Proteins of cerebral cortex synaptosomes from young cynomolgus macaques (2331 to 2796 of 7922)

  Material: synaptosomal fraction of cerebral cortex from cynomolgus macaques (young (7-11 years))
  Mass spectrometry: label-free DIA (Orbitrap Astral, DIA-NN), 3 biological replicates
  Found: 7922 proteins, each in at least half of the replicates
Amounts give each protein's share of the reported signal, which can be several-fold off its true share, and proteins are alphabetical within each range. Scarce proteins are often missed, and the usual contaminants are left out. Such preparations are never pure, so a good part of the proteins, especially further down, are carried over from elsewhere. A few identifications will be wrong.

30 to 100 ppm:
gene	protein_name
A0A2K5TNS5	X-box-binding protein 1
A0A2K5TVL8	FAM21/CAPZIP domain-containing protein
A0A2K5UC74	Polyadenylate-binding protein
A0A2K5UI96	Large ribosomal subunit protein uL23 N-terminal domain-containing protein
A0A2K5UIE2	Cytochrome b-c1 complex subunit 7
A0A2K5UPB2	DZF domain-containing protein
A0A2K5UV76	protein-synthesizing GTPase
A0A2K5V2S5	Uncharacterized protein
A0A2K5V616	CDGSH iron-sulfur domain-containing protein 2
A0A2K5VBZ4	Leucine-rich repeat flightless-interacting protein 1
A0A2K5VE49	RAB, member RAS oncogene family like 6
A0A2K5VR68	Translocase of outer mitochondrial membrane 5
A0A2K5VY31	Adenosine deaminase
A0A2K5W6J8	Ig-like domain-containing protein
A0A2K5W8T2	Farnesyl pyrophosphate synthase
A0A2K5WA23	T-complex protein 1 subunit alpha
A0A2K5WJG4	Thymopoietin
A0A2K5WKJ1	adenylate cyclase
A0A2K5WNB2	RalBP1-associated Eps domain-containing protein 1
A0A2K5WNL1	Arf-GAP with GTPase, ANK repeat and PH domain-containing protein 1
A0A2K5X442	Microtubule associated protein 1S
A0A7N9CBV8	glutathione transferase
A0A7N9CDE2	Family with sequence similarity 171 member A2
A0A7N9CE89	Ribulose-phosphate 3-epimerase
A0A7N9CF56	UBA domain-containing protein
A0A7N9CUD8	ADP-ribosylation factor-like protein 6-interacting protein 1
A0A7N9CXB3	Transmembrane protein 59 like
A0A7N9CZ81	RRM domain-containing protein
A0A7N9CZZ7	Peroxiredoxin like 2B
A0A7N9D1R1	Ig-like domain-containing protein
A0A7N9D1W5	MHC class I-like antigen recognition-like domain-containing protein
A0A7N9D3I8	nucleoside-diphosphate kinase
A0A7N9D3X1	MRH domain-containing protein
A0A7N9D5H3	palmitoyl-protein hydrolase
A0A7N9DG68	Protein kinase domain-containing protein
ABHD16A	Phosphatidylserine lipase ABHD16A
ACACA	Acetyl-CoA carboxylase 1
ACAP2	Arf-GAP with coiled-coil, ANK repeat and PH domain-containing protein
ACE	Angiotensin-converting enzyme
ACOT8	palmitoyl-CoA hydrolase
ACP2	Lysosomal acid phosphatase
ACSF2	Medium-chain acyl-CoA ligase ACSF2, mitochondrial
ADAM9	ADAM metallopeptidase domain 9
ADCY9	adenylate cyclase
ADGRB2	Adhesion G protein-coupled receptor B2
ADGRB3	Adhesion G protein-coupled receptor B3
ADGRL2	Adhesion G protein-coupled receptor L2
AIMP2	Aminoacyl tRNA synthase complex-interacting multifunctional protein 2
ALOX12	Arachidonate 12-lipoxygenase, 12S type
AMDHD2	N-acetylglucosamine-6-phosphate deacetylase
ANKFY1	Ankyrin repeat and FYVE domain containing 1
ANLN	Anillin, actin binding protein
AP4E1	AP-4 complex subunit epsilon
APBA2	Amyloid beta precursor protein binding family A member 2
API5	Apoptosis inhibitor 5
APIP	Methylthioribulose-1-phosphate dehydratase
ARHGAP26	Rho GTPase-activating protein 26
ARHGAP35	Rho GTPase-activating protein 35
ARHGEF11	Rho guanine nucleotide exchange factor 11
ARHGEF12	Rho guanine nucleotide exchange factor 12
ARL1	ADP-ribosylation factor-like protein 1
ASAP1	ArfGAP with SH3 domain, ankyrin repeat and PH domain 1
ATG101	Autophagy-related protein 101
ATP8A2	Phospholipid-transporting ATPase
ATP9A	Phospholipid-transporting ATPase
ATXN10	Ataxin-10
BAALC	BAALC binder of MAP3K1 and KLF4
BABAM1	BRISC and BRCA1-A complex member 1
BAG5	BAG family molecular chaperone regulator 5
BANF1	Barrier-to-autointegration factor
BCR	BCR activator of RhoGEF and GTPase
BMPR2	receptor protein serine/threonine kinase
BPNT2	Golgi-resident adenosine 3',5'-bisphosphate 3'-phosphatase
BRI3BP	BRI3 binding protein
BTN3A3	Butyrophilin subfamily 3 member A3
C11orf68	Chromosome 11 open reading frame 68
C1orf198	Chromosome 1 open reading frame 198
C1QL3	Complement C1q like 3
C6orf141	Chromosome 6 open reading frame 141
CA10	Carbonic anhydrase-related protein 10
CACNA1A	Voltage-dependent P/Q-type calcium channel subunit alpha
CACNB3	Voltage-dependent L-type calcium channel subunit beta-3
CAMK1	Calcium/calmodulin dependent protein kinase I
CAPN2	Calpain-2 catalytic subunit
CARS2	cysteine--tRNA ligase
CCAR2	Cell cycle and apoptosis regulator 2
CCDC124	Coiled-coil domain containing 124
CCDC136	Coiled-coil domain containing 136
CCDC22	Coiled-coil domain-containing protein 22
CCDC90B	Coiled-coil domain containing 90B
CCDC93	Coiled-coil domain-containing protein 93
CCS	Superoxide dismutase copper chaperone
CDC42BPB	non-specific serine/threonine protein kinase
CDH10	Cadherin 10
CDH11	Cadherin 11
CDH8	Cadherin 8
CDKL5	Cyclin dependent kinase like 5
CDV3	CDV3 homolog
CHCHD1	Coiled-coil-helix-coiled-coil-helix domain containing 1
CHD6	DNA helicase
CHID1	Chitinase domain-containing protein 1
CHMP2A	Charged multivesicular body protein 2a
CHORDC1	Cysteine and histidine-rich domain-containing protein 1
CHP1	Calcineurin B homologous protein 1
CKAP5	Cytoskeleton associated protein 5
CLYBL	Citramalyl-CoA lyase
CMAS	N-acylneuraminate cytidylyltransferase
CNKSR2	Connector enhancer of kinase suppressor of Ras 2
CNPY4	Canopy FGF signaling regulator 4
CNTFR	Ciliary neurotrophic factor receptor subunit alpha
CNTN4	Contactin 4
COA5	Cytochrome c oxidase assembly factor 5
COL1A2	Collagen type I alpha 2 chain
COMMD3	COMM domain-containing protein 3
COPG1	Coatomer subunit gamma
COPS6	COP9 signalosome complex subunit 6
COQ10A	Coenzyme Q10A
COQ10B	Coenzyme Q-binding protein COQ10 homolog B, mitochondrial
COQ5	2-methoxy-6-polyprenyl-1,4-benzoquinol methylase, mitochondrial
CORO1C	Coronin
CORO2A	Coronin
COX17	Cytochrome c oxidase copper chaperone COX17
CPNE2	Copine 2
CPPED1	Serine/threonine-protein phosphatase CPPED1
CPT2	Carnitine O-palmitoyltransferase 2, mitochondrial
CRELD2	protein disulfide-isomerase
CSMD3	CUB and Sushi multiple domains 3
CSNK1D	Casein kinase I isoform delta
CSNK2A2	Casein kinase II subunit alpha
CTSA	Carboxypeptidase
CTSC	Dipeptidyl peptidase 1
CTSF	Cathepsin F
CTSL	Cathepsin L
CUL5	Cullin-5
CYB5A	Cytochrome b5
CYB5R1	NADH-cytochrome b5 reductase
CYBRD1	Plasma membrane ascorbate-dependent reductase CYBRD1
DARS2	Aspartyl-tRNA synthetase 2, mitochondrial
DAZAP1	DAZ associated protein 1
DDX39A	RNA helicase
DDX3X	RNA helicase
DENND1A	DENN domain containing 1A
DENND2A	DENN domain containing 2A
DHX9	RNA helicase
DIP2B	Disco interacting protein 2 homolog B
DMWD	DM1 locus, WD repeat containing
DNAJA4	DnaJ heat shock protein family (Hsp40) member A4
DPP3	Dipeptidyl peptidase 3
DPP7	Dipeptidyl peptidase 7
EBP	cholestenol Delta-isomerase
ECSIT	Evolutionarily conserved signaling intermediate in Toll pathway, mitochondrial
EEF1E1	Eukaryotic translation elongation factor 1 epsilon 1
EEFSEC	Eukaryotic elongation factor, selenocysteine-tRNA specific
EGLN1	hypoxia-inducible factor-proline dioxygenase
EHD2	EH domain containing 2
EIF1B	Eukaryotic translation initiation factor 1b
EIF3B	Eukaryotic translation initiation factor 3 subunit B
EIF3E	Eukaryotic translation initiation factor 3 subunit E
EIF4A1	Eukaryotic initiation factor 4A-I
ELAVL3	ELAV-like protein
ELFN2	Extracellular leucine rich repeat and fibronectin type III domain containing 2
EMC1	ER membrane protein complex subunit 1
EMC10	ER membrane protein complex subunit 10
EMC2	ER membrane protein complex subunit 2
EPHX2	Epoxide hydrolase 2
EPS15	Epidermal growth factor receptor pathway substrate 15
ERBB4	Receptor protein-tyrosine kinase
ERBIN	Erbb2 interacting protein
ERH	Enhancer of rudimentary homolog
ERI3	ERI1 exoribonuclease family member 3
ETF1	Eukaryotic peptide chain release factor subunit 1
EVL	Ena/VASP-like protein
EXOC1	Exocyst complex component 1
EXOC2	Exocyst complex component 2
EXOC3	Exocyst complex component 3
EXOC5	Exocyst complex component 5
EXOC8	Exocyst complex component 8
EXTL2	Exostosin like glycosyltransferase 2
FAF2	Fas associated factor family member 2
FCSK	Fucose kinase
FDX1	Adrenal ferredoxin
FKBP9	peptidylprolyl isomerase
FRRS1L	Ferric chelate reductase 1 like
FYN	Tyrosine-protein kinase
G7NZH0	Programmed cell death protein 10 dimerisation domain-containing protein
G7PXJ8	40S ribosomal protein S16
G7PXR0	Platelet-activating factor acetylhydrolase IB subunit alpha1
G7Q0N4	Complex 1 LYR protein domain-containing protein
GABRA2	Gamma-aminobutyric acid receptor subunit alpha-2
GADD45GIP1	Large ribosomal subunit protein mL64
GALK1	galactokinase
GALK2	Galactokinase 2
GALNS	N-acetylgalactosamine-6-sulfatase
GDE1	Glycerophosphodiester phosphodiesterase 1
GET4	Guided entry of tail-anchored proteins factor 4
GFOD1	Glucose-fructose oxidoreductase domain containing 1
GMPPA	Mannose-1-phosphate guanyltransferase alpha
GOLGA7B	Golgin A7 family member B
GOLM1	Golgi membrane protein 1
GOPC	Golgi associated PDZ and coiled-coil motif containing
GPNMB	Glycoprotein nmb
GRIA4	Glutamate receptor 4
GRIN2A	Glutamate receptor
GRK2	G protein-coupled receptor kinase
GSS	Glutathione synthetase
GUCY1A1	Guanylate cyclase soluble subunit alpha-1
HARS1	histidine--tRNA ligase
HERC4	HECT and RLD domain containing E3 ubiquitin protein ligase 4
HEXA	Beta-hexosaminidase
HMGCS1	Hydroxymethylglutaryl-CoA synthase
HNRNPR	Heterogeneous nuclear ribonucleoprotein R
HNRNPUL2	Heterogeneous nuclear ribonucleoprotein U like 2
HOOK3	Hook microtubule tethering protein 3
HTT	Huntingtin
HUWE1	HECT-type E3 ubiquitin transferase
I7GDL8	Vesicle transport through interaction with t-SNAREs homolog 1B
I7GJY4	Macaca fascicularis brain cDNA clone: QorA-10080, similar to human chromosome 17 open reading frame 37 (C17orf37), mRNA, RefSeq: NM_032339.3
I7GLC5	Macaca fascicularis brain cDNA clone: QorA-12851, similar to human heterogeneous nuclear ribonucleoprotein A/B (HNRPAB),transcript variant 1, mRNA, RefSeq: NM_031266.1
I7GP49	Macaca fascicularis brain cDNA clone: QflA-23991, similar to human nuclear ubiquitous casein kinase and cyclin-dependentkinase substrate (NUCKS), mRNA, RefSeq: NM_022731.1
ICA1	Islet cell autoantigen 1
ICA1L	Islet cell autoantigen 1 like
IFIT3	Interferon induced protein with tetratricopeptide repeats 3
IGF2R	Insulin like growth factor 2 receptor
IMPDH1	Inosine-5'-monophosphate dehydrogenase
ITGA4	Integrin subunit alpha 4
ITGA6	Integrin subunit alpha 6
ITGA7	Integrin subunit alpha 7
ITM2C	Integral membrane protein 2C
JTB	Jumping translocation breakpoint
KCNC2	Potassium voltage-gated channel subfamily C member 2
KCNQ2	Potassium voltage-gated channel subfamily Q member 2
KIAA0319L	KIAA0319 like
KIF3A	Kinesin-like protein KIF3A
KIF3B	Kinesin-like protein
KLC4	Kinesin light chain
LAMB1	Laminin subunit beta 1
LARP1	La ribonucleoprotein 1, translational regulator
LARP4B	La ribonucleoprotein 4B
LIAS	Lipoyl synthase, mitochondrial
LMAN1	Lectin, mannose binding 1
LMAN2	Lectin, mannose binding 2
LRFN4	Leucine rich repeat and fibronectin type III domain containing 4
LRRC40	Leucine-rich repeat-containing protein 40
LRRFIP2	Leucine-rich repeat flightless-interacting protein 2
LRSAM1	Leucine rich repeat and sterile alpha motif containing 1
LSM2	U6 snRNA-associated Sm-like protein LSm2
LSM4	U6 snRNA-associated Sm-like protein LSm4
LSM6	LSM6 homolog, U6 small nuclear RNA and mRNA degradation associated
LYPLAL1	palmitoyl-protein hydrolase
LZTFL1	Leucine zipper transcription factor-like protein 1
M6PR	Macaca fascicularis brain cDNA clone: QtrA-16513, similar to human mannose-6-phosphate receptor (cation dependent) (M6PR), mRNA, RefSeq: NM_002355.2
MACROD2	Mono-ADP ribosylhydrolase 2
MAIP1	Matrix AAA peptidase interacting protein 1
MARK1	non-specific serine/threonine protein kinase
MARK2	non-specific serine/threonine protein kinase
MARS1	Methionine--tRNA ligase, cytoplasmic
MBNL1	Muscleblind like splicing regulator 1
ME2	Malic enzyme
MEA1	Male-enhanced antigen 1
MEGF9	Multiple EGF like domains 9
MFSD6	Major facilitator superfamily domain containing 6
MKRN2	E3 ubiquitin-protein ligase makorin-2
MPDZ	Multiple PDZ domain crumbs cell polarity complex component
MPZL1	Myelin protein zero like 1
MRPL21	Large ribosomal subunit protein bL21m
MRPL40	Large ribosomal subunit protein mL40
MRPL55	Mitochondrial ribosomal protein L55
MRPS12	Small ribosomal subunit protein uS12m
MRPS18C	28S ribosomal protein S18c, mitochondrial
MRPS25	Small ribosomal subunit protein mS25
MRPS26	Small ribosomal subunit protein mS26
MRPS27	Mitochondrial ribosomal protein S27
MSI1	Musashi RNA binding protein 1
MSTO1	Protein misato homolog 1
MTIF3	Mitochondrial translational initiation factor 3
MYEF2	Myelin expression factor 2
NAA10	N-terminal amino-acid N(alpha)-acetyltransferase NatA
NAE1	NEDD8-activating enzyme E1 regulatory subunit
NAV1	Neuron navigator 1
NBEA	Neurobeachin
NCSTN	Nicastrin
ND1	NADH-ubiquinone oxidoreductase chain 1
NDFIP1	Nedd4 family interacting protein 1
NDUFAF1	Complex I intermediate-associated protein 30, mitochondrial
NDUFB4	NADH dehydrogenase [ubiquinone] 1 beta subcomplex subunit 4
NRIP2	Nuclear receptor interacting protein 2
NSDHL	NAD(P) dependent steroid dehydrogenase-like
NT5E	5'-nucleotidase
NTNG2	Netrin G2
NUDT2	Bis(5'-nucleosyl)-tetraphosphatase [asymmetrical]
NUFIP2	Nuclear FMR1 interacting protein 2
ORM1	Orosomucoid 1
OXSR1	Serine/threonine-protein kinase OSR1
PAAF1	Proteasomal ATPase associated factor 1
PACSIN3	Protein kinase C and casein kinase substrate in neurons 3
PAG1	Phosphoprotein membrane anchor with glycosphingolipid microdomains 1
PAK5	non-specific serine/threonine protein kinase
PANK4	4'-phosphopantetheine phosphatase
PANX1	Pannexin
PCDH10	Protocadherin 10
PCSK2	Proprotein convertase subtilisin/kexin type 2
PFAS	phosphoribosylformylglycinamidine synthase
PGM2	Phosphoglucomutase 2
PGRMC2	Progesterone receptor membrane component 2
PHACTR2	Phosphatase and actin regulator
PHAF1	Phagosome assembly factor 1
PHAX	Phosphorylated adapter RNA export protein
PHYH	phytanoyl-CoA dioxygenase
PICALM	Phosphatidylinositol binding clathrin assembly protein
PIK3R2	Phosphoinositide-3-kinase regulatory subunit 2
PIP4P1	Type 1 phosphatidylinositol 4,5-bisphosphate 4-phosphatase
PIP4P2	Phosphatidylinositol-4,5-bisphosphate 4-phosphatase
PITRM1	Presequence protease, mitochondrial
PKIG	cAMP-dependent protein kinase inhibitor
PKP4	Plakophilin 4
PLIN4	Perilipin 4
PLPPR4	Phospholipid phosphatase related 4
PLS3	Plastin-3
PNPLA8	Patatin like phospholipase domain containing 8
POMGNT2	Protein O-linked-mannose beta-1,4-N-acetylglucosaminyltransferase 2
POR	NADPH--cytochrome P450 reductase
PPCS	Phosphopantothenoylcysteine synthetase
PPM1F	Protein phosphatase, Mg2+/Mn2+ dependent 1F
PPP6C	Serine/threonine-protein phosphatase
PRKACB	cAMP-dependent protein kinase
PRKAR1B	Protein kinase cAMP-dependent type I regulatory subunit beta
PRMT1	Protein arginine methyltransferase 1
PRPSAP2	Phosphoribosyl pyrophosphate synthase-associated protein 2
PRRC2A	Proline rich coiled-coil 2A
PSD2	Pleckstrin and Sec7 domain containing 2
PSMD10	26S proteasome non-ATPase regulatory subunit 10
PSMD12	Proteasome 26S subunit, non-ATPase 12
PTCD3	Small ribosomal subunit protein mS39
PTEN	Phosphatidylinositol 3,4,5-trisphosphate 3-phosphatase and dual-specificity protein phosphatase PTEN
PTN	Pleiotrophin
PTPRJ	protein-tyrosine-phosphatase
PTRHD1	peptidyl-tRNA hydrolase
PVALB	Parvalbumin
PYCR2	Pyrroline-5-carboxylate reductase 2
PYCR3	Pyrroline-5-carboxylate reductase 3
QTRT1	Queuine tRNA-ribosyltransferase catalytic subunit 1
R3HDM2	R3H domain containing 2
RAB12	RAB12, member RAS oncogene family
RAB24	RAB24, member RAS oncogene family
RAB4A	Ras-related protein Rab-4
RALGAPB	Ral GTPase activating protein non-catalytic subunit beta
RANBP9	RAN binding protein 9
RAP1B	Ras-related protein Rap-1b
RAPGEF2	Rap guanine nucleotide exchange factor 2
RAPGEF4	Rap guanine nucleotide exchange factor 4
RBM14	RNA binding motif protein 14
RBP1	Retinol binding protein 1
RBSN	Rabenosyn, RAB effector
REEP2	Receptor expression-enhancing protein
RHOT2	Mitochondrial Rho GTPase
RLBP1	Retinaldehyde binding protein 1
ROBO2	Roundabout guidance receptor 2
RPL24	Large ribosomal subunit protein eL24
RPL30	Large ribosomal subunit protein eL30
RPL36A	Large ribosomal subunit protein eL42
RPTOR	Regulatory associated protein of MTOR complex 1
RSU1	Ras suppressor protein 1
RTRAF	RNA transcription, translation and transport factor protein
RUNDC3A	RUN domain-containing protein 3A
S1PR1	Sphingosine 1-phosphate receptor 1
SARNP	SAP domain-containing protein
SBF2	SET binding factor 2
SCLY	Selenocysteine lyase
SCO1	Synthesis of cytochrome C oxidase 1
SCYL2	SCY1 like pseudokinase 2
SDF2	Stromal cell-derived factor 2
SDHD	Succinate dehydrogenase [ubiquinone] cytochrome b small subunit
SEC14L2	SEC14 like lipid binding 2
SEC23IP	SEC23 interacting protein
SELENOF	Selenoprotein F
SEMA7A	Semaphorin 7A (John Milton Hagen blood group)
SEPHS1	Selenide, water dikinase 1
SERPINA1	Serpin family A member 1
SETD3	protein-histidine N-methyltransferase
SEZ6L	Seizure related 6 homolog like
SF1	Splicing factor 1
SH3PXD2A	SH3 and PX domains 2A
SHC3	SHC adaptor protein 3
SIK3	non-specific serine/threonine protein kinase
SIRT3	NAD-dependent protein deacetylase
SLC22A17	Solute carrier family 22 member 17
SLC7A8	Large neutral amino acids transporter small subunit 2
SLMAP	Sarcolemma associated protein
SMPD3	sphingomyelin phosphodiesterase
SNU13	NHP2-like protein 1
SNX2	Sorting nexin-2
SOD3	Superoxide dismutase
SORD	Sorbitol dehydrogenase
SPARC	SPARC
SPHKAP	SPHK1 interactor, AKAP domain containing
SPRYD7	SPRY domain-containing protein 7
SRM	Spermidine synthase
SRP14	Signal recognition particle 14 kDa protein
STAM2	Signal transducing adaptor molecule 2
STAMBP	STAM binding protein
STK24	non-specific serine/threonine protein kinase
STK32C	Serine/threonine kinase 32C
STOM	Stomatin
STRADA	STE20-related kinase adapter protein alpha
STX10	Syntaxin 10
STX8	Syntaxin 8
STXBP3	Syntaxin binding protein 3
SURF1	SURF1-like protein
SURF4	Surfeit locus protein 4
SUSD5	Sushi domain containing 5
SYNE1	Spectrin repeat containing nuclear envelope protein 1
SYT3	Synaptotagmin 3
SYT5	Synaptotagmin 5
TAB1	TGF-beta activated kinase 1 (MAP3K7) binding protein 1
TAF15	TATA-box binding protein associated factor 15
TAGLN	Transgelin
TANC2	Tetratricopeptide repeat, ankyrin repeat and coiled-coil containing 2
TATDN1	Deoxyribonuclease TATDN1
TBC1D4	TBC1 domain family member 4
TBCD	Tubulin-specific chaperone D
TBCEL	Tubulin folding cofactor E like
TCP11L1	T-complex 11 like 1
THYN1	Thymocyte nuclear protein 1
TIMM29	Translocase of inner mitochondrial membrane 29
TIMM8B	Mitochondrial import inner membrane translocase subunit
TM9SF3	Transmembrane 9 superfamily member
TMED4	Transmembrane p24 trafficking protein 4
TMEM181	Transmembrane protein 181
TMEM63B	Transmembrane protein 63B
TMEM94	Transmembrane protein 94
TMX1	Thioredoxin related transmembrane protein 1
TMX2	Thioredoxin-related transmembrane protein 2
TNPO1	Transportin 1
TOMM40L	Macaca fascicularis brain cDNA clone: QmoA-10301, similar to human hypothetical protein FLJ12770 (FLJ12770), mRNA, RefSeq: NM_032174.3
TRAPPC10	Trafficking protein particle complex subunit 10
TRAPPC9	Trafficking protein particle complex subunit 9
TRIM28	Tripartite motif containing 28
TRIM46	TRIM5alpha
TSC1	TSC complex subunit 1
TSC22D4	TSC22 domain family member 4
TSN	Translin
TSPAN3	Tetraspanin
TTC19	Tetratricopeptide repeat domain 19
TUBGCP2	Gamma-tubulin complex component
TWF1	Twinfilin-1
UBA5	Ubiquitin-like modifier-activating enzyme 5
UBL5	Ubiquitin-like protein 5
UCHL5	Ubiquitin carboxyl-terminal hydrolase
UFM1	Ubiquitin-fold modifier 1
USP11	ubiquitinyl hydrolase 1
USP9X	ubiquitinyl hydrolase 1
VAC14	Protein VAC14 homolog
VCL	Vinculin
VPS13A	Intermembrane lipid transfer protein VPS13A
VPS16	Vacuolar protein sorting-associated protein 16 homolog
VPS18	Vacuolar protein sorting-associated protein 18 homolog
VPS28	Vacuolar protein sorting-associated protein 28 homolog
VPS45	Vacuolar protein sorting 45 homolog
VSTM2L	V-set and transmembrane domain containing 2 like
VWA8	von Willebrand factor A domain containing 8
WARS2	tryptophan--tRNA ligase
WDR26	WD repeat-containing protein 26
WDR41	WD repeat domain 41
XPO7	Exportin 7
XRCC5	X-ray repair cross complementing 5
ZPR1	ZPR1 zinc finger